Protein abundance in mouse splenic cDC1 dendritic cells (rows 1–474 of 4741)

Type 1 conventional dendritic cells (cDC1) specialise in cross-presenting antigen to CD8 T cells. These cells were sorted by flow cytometry directly from the spleens of naive C57BL/6 mice as CD11c+ MHC-II-high, XCR1+ and SIRPα-negative cells lacking T- and B-cell markers. Only about 2,000 cells went into each sample, which were then measured by label-free data-independent mass spectrometry.

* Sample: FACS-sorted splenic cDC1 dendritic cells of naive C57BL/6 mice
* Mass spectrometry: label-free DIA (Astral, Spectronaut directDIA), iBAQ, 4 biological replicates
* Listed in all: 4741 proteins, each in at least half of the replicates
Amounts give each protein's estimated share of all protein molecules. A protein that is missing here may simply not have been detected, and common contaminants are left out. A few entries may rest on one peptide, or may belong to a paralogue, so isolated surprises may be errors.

rank,gene name,abundance (ppm)
1,H4c1,92000
2,H2bc7,88000
3,H1-3,28000
4,H3c1,26000
5,Actb,23000
6,Tmsb4x,14000
7,Cfl1,9900
8,H1-5,9500
9,Pfn1,9300
10,Rps27a,9000
11,H1-4,7700
12,Ptma,6300
13,Lcp1,6000
14,Eef1a1,5900
15,Ppia,5600
16,Tuba1b,5600
17,Gapdh,4800
18,Taldo1,4700
19,H1-2,4400
20,Arhgdia,4300
21,Rhoa,4200
22,H1-1,4000
23,Macroh2a1,3900
24,Hspa5,3900
25,Coro1a,3500
26,Hmgb2,3500
27,Hnrnpa2b1,3300
28,Ywhag,3300
29,Pdia3,3100
30,Hsp90ab1,3100
31,Hmgb1,3000
32,Rpl14,3000
33,Ywhaz,2900
34,Eif5a,2900
35,Hnrnpa3,2800
36,Hspa8,2700
37,Rps25,2700
38,Tubb4b,2600
39,Sh3bgrl3,2600
40,Prdx1,2500
41,Rps13,2400
42,Calr,2300
43,Atp5f1b,2300
44,Arhgdib,2300
45,Psme1,2200
46,Nme2,2200
47,Vim,2200
48,Arpc4,2200
49,Ppib,2100
50,Rps20,2100
51,Hsp90b1,2100
52,Mdh2,2100
53,Tagln2,2100
54,Eno1,2000
55,Cotl1,2000
56,Tkt,1900
57,Hnrnpu,1900
58,Rpl30,1900
59,Slc25a5,1900
60,Mdh1,1900
61,Ldha,1800
62,Rps8,1800
63,Anxa6,1800
64,Rpl7,1800
65,Atp5f1a,1800
66,Rpl35,1800
67,Rps19,1800
68,Rpl23a,1700
69,Rpl22,1700
70,Hmgn2,1700
71,Rpl27,1700
72,Sub1,1700
73,S100a9,1700
74,Actr2,1700
75,Hnrnpk,1700
76,Ftl1,1700
77,H1-0,1600
78,Ywhae,1600
79,Anp32a,1600
80,Rps3,1600
81,Rpl31,1600
82,Hspa2,1600
83,Rps3a,1600
84,Rpl18,1600
85,Rpsa,1600
86,Rpl4,1600
87,Lsp1,1600
88,Pkm,1600
89,Rpl13,1500
90,Rps6,1500
91,Ckb,1500
92,Amy2a5,1500
93,Rps7,1500
94,Clic1,1400
95,Rplp2,1400
96,Rpl7a,1400
97,Pgk1,1400
98,Rps14,1400
99,Rpl27a,1400
100,Actr3,1400
101,Rpl6,1400
102,Ptms,1400
103,Cycs,1400
104,Rpl10a,1400
105,Snrpd3,1400
106,Cd74,1300
107,Rps28,1300
108,P4hb,1300
109,Rps4x,1300
110,Psap,1300
111,Rps17,1200
112,Rpl12,1200
113,Rplp0,1200
114,Gdi2,1200
115,Eef2,1200
116,Capza1,1200
117,Rps18,1200
118,Hspe1,1200
119,Sod1,1200
120,Npm1,1200
121,Gm2a,1200
122,Rpl35a,1200
123,Rps9,1100
124,Rps16,1100
125,Pcbp1,1100
126,Set,1100
127,H2-Ab1,1100
128,Rps12,1100
129,Rpl17,1100
130,Rps10,1100
131,Vcp,1100
132,Txn,1100
133,Ncl,1100
134,Arpc3,1100
135,Lmnb1,1100
136,Psme2,1100
137,Tmsb10,1100
138,Rpl8,1000
139,Rac1,1000
140,Tpm3,1000
141,Rpl23,1000
142,Myh9,1000
143,Ube2l3,1000
144,Cdc42,1000
145,Rpl36,1000
146,Arpc5,1000
147,Rpl38,1000
148,Ngp,990
149,Samhd1,980
150,Arpc1b,980
151,Pdia6,980
152,Ran,950
153,Psma7,950
154,Cbx3,950
155,S100a4,940
156,Tmpo,940
157,Hspd1,930
158,Prdx2,930
159,Rap1a,930
160,Hnrnpf,920
161,Capzb,920
162,Hnrnpc,910
163,Tubb2a,910
164,Rps15a,900
165,Anxa5,900
166,Hnrnpa1,890
167,Arpc2,890
168,Tardbp,890
169,Rdx,880
170,H2-Aa,880
171,Rpl29,880
172,Got2,880
173,Rps11,870
174,Snrpe,860
175,Psma1,860
176,Capza2,860
177,Fth1,850
178,Aldoa,850
179,Rps26,850
180,Myl12b,840
181,Anxa2,830
182,Hnrnpab,830
183,Pcbp2,820
184,Alb,820
185,Rps5,810
186,Wdr1,810
187,Lgals3,810
188,Rps15,800
189,Cap1,800
190,Msn,800
191,Srsf2,800
192,Gpx1,800
193,Prdx5,790
194,Hcls1,780
195,S100a11,780
196,Hdgf,780
197,Srsf1,780
198,Tubb5,780
199,Rpl39,770
200,Sfpq,770
201,Rpl26,770
202,Psmb3,760
203,Ddx17,760
204,Rab7a,750
205,Nono,750
206,Efhd2,750
207,Snrpd2,750
208,Rpl11,750
209,Pgam1,750
210,Ptbp1,740
211,Serbp1,740
212,Hsp90aa1,730
213,Abracl,720
214,Rpl24,710
215,Rps27l,710
216,Etfa,700
217,Rpl9,680
218,Gsn,680
219,Stmn1,680
220,Rps2,680
221,Rpl10,670
222,Rack1,670
223,Myl6,670
224,Hmga1,660
225,Plbd1,660
226,Rpl13a,660
227,Anxa1,650
228,Hnrnpul2,650
229,Ddx39a,640
230,Erp29,640
231,Chil3,640
232,Hnrnpl,640
233,Rpl5,640
234,Rpl34,630
235,Rpl19,630
236,Ube2n,630
237,Park7,630
238,Tpt1,620
239,Plac8,620
240,Aldh2,620
241,Ywhaq,610
242,Rpl21,610
243,Rpl3,610
244,Rnh1,610
245,Pdia4,600
246,Actn1,600
247,Coro1b,600
248,Ppt1,590
249,Cct8,590
250,Cs,590
251,Rac2,590
252,Fbl,590
253,Akr1b1,590
254,Phb1,590
255,Etfb,590
256,Atp5mf,590
257,Psma5,590
258,Rab8a,580
259,Lasp1,580
260,Ranbp1,580
261,Naaa,580
262,Mpeg1,580
263,Prdx6,580
264,Ssb,570
265,Atox1,570
266,Rab11b,560
267,Ddx5,550
268,Psmb2,540
269,Cct3,540
270,Dbnl,540
271,Cyb5a,540
272,Ighm,530
273,Gnai2,530
274,Eif4a2,530
275,Tpm4,520
276,Ssr4,520
277,Cct4,520
278,Sumo2,520
279,Trap1,510
280,Ostf1,510
281,Ctsb,510
282,Gpi,510
283,Rpl15,510
284,Glud1,510
285,U2af2,510
286,Canx,500
287,Alyref,500
288,Snrpd1,490
289,Vdac2,490
290,Tbca,490
291,Rab32,490
292,Cct2,480
293,Actbl2,480
294,Atp5pd,480
295,Psmb1,480
296,Psma6,470
297,Nap1l1,470
298,Manf,470
299,Ptges3,470
300,Sarnp,470
301,Eef1d,470
302,Elavl1,470
303,Khdrbs1,460
304,Psma3,460
305,Rpl28,460
306,Snrnp70,460
307,Ctss,450
308,Eif1,450
309,Hnrnph1,450
310,Nt5c,450
311,Cox4i1,450
312,Pebp1,450
313,Aco2,450
314,Rbm3,450
315,Psma4,440
316,Raly,440
317,Cmpk1,440
318,Hprt1,440
319,Lrrc59,440
320,Tln1,430
321,Ifi211,430
322,Srsf4,430
323,Iqgap1,430
324,Nucks1,430
325,Ube2i,430
326,Eef1b,430
327,Pnp,430
328,Cox6b1,430
329,Ppp1cc,420
330,Snrpg,420
331,Kctd12,420
332,Gnb2,420
333,Pgd,420
334,Stip1,420
335,Tpm2,420
336,Slc25a3,420
337,Cltc,420
338,Eef1g,420
339,Snu13,410
340,Ywhab,410
341,Cat,410
342,Rab10,400
343,Uqcrc1,400
344,Atp5po,400
345,Psma2,400
346,Dbi,400
347,Rps23,400
348,Pa2g4,400
349,Rbbp4,400
350,Psmb9,400
351,Prpf19,400
352,Ahcy,400
353,Wdfy4,390
354,Rbmx,390
355,Pcna,390
356,St13,390
357,Psmb10,390
358,Rps21,390
359,Pycard,390
360,Lsm3,390
361,Ube2v1,390
362,Phb2,390
363,Atic,390
364,Lyz2,380
365,Actg1,380
366,Hyou1,380
367,Uba1,380
368,Acadl,380
369,Atp5me,380
370,Rpl32,380
371,Mapre1,380
372,Ppp2r1a,380
373,Trim28,380
374,Hnrnpa0,380
375,Cct7,380
376,Fkbp2,380
377,Eif2s1,370
378,H2-Eb1,370
379,Apex1,370
380,Rpl18a,370
381,Plek,370
382,Mtpn,370
383,Aif1,370
384,Blvrb,370
385,Dstn,370
386,Rab1a,370
387,Ywhah,370
388,Fermt3,370
389,Rpl36a,360
390,Gusb,360
391,Igkc,360
392,Eif2s3x,360
393,Rpn1,360
394,Hspa9,360
395,Atp5f1c,360
396,Lgals1,350
397,Lbr,350
398,Marcks,350
399,Idh2,350
400,Tufm,350
401,Pyhin1,350
402,Cndp2,350
403,Snrpa1,350
404,Crip1,350
405,Nme1,350
406,Cct5,350
407,Sh3bp1,340
408,Tcp1,340
409,Ifi30,340
410,Ube2d2,340
411,Tnfaip8l2,340
412,Rab5a,340
413,Tmed10,330
414,Vasp,330
415,Acaa1a,330
416,Capg,330
417,Dnajc8,320
418,Ass1,320
419,Prdx3,320
420,Dek,320
421,Lmnb2,320
422,Rbm8a,320
423,Gstp1,320
424,Jup,320
425,Vdac1,320
426,Itgb2,320
427,Khsrp,320
428,Stat1,310
429,Rps27,310
430,Nudc,310
431,Serpinb1a,310
432,Ctsd,310
433,Ddost,310
434,P01864,310
435,Rgs10,300
436,Magoh,300
437,Rab43,300
438,Rab14,300
439,Atp5pf,300
440,Hspa4,300
441,Nop56,300
442,H2-D1,300
443,Impa1,300
444,Psmb8,300
445,Npc2,300
446,Hmox1,300
447,Tcea1,300
448,Glod4,290
449,Dpysl2,290
450,Skp1,290
451,Bin2,290
452,Pak2,290
453,Cct6a,290
454,Lsm8,290
455,Rala,290
456,Rcc2,290
457,Coro1c,290
458,Prg2,290
459,Ybx1,290
460,Cst3,280
461,Tra2b,280
462,Srsf5,280
463,Dcps,280
464,Nop58,280
465,Eftud2,280
466,Esd,280
467,Cacybp,280
468,Snd1,280
469,C1qbp,280
470,Tomm34,280
471,Uqcrc2,280
472,Anxa7,280
473,Cyrib,270
474,Pitpna,270

Histones, actin, thymosin beta-4, cofilin and profilin dominate the top of the list, reflecting the cytoskeleton and chromatin of a small leukocyte. Hemoglobin alpha and beta chains also rank among the most abundant proteins, pointing to carry-over from red blood cells. Because each sample came from very few cells, low-abundance proteins are less likely to be detected here than in larger samples.